## Dmel\CG14961, Uncharacterized protein, Drosophila melanogaster

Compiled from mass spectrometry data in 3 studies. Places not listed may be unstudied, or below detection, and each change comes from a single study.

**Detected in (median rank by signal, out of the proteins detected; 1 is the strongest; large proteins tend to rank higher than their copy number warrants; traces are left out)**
trachea | #230 of 700 (1 study)
testis | #3000 of 5700 (1 study)

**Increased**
salm knockdown vs wild type [indirect flight muscles of adult Drosophila melanogaster]: 3.9x (n=2)

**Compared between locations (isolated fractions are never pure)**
jump muscle vs flight muscle [Drosophila melanogaster]: 2.6x higher (n=2)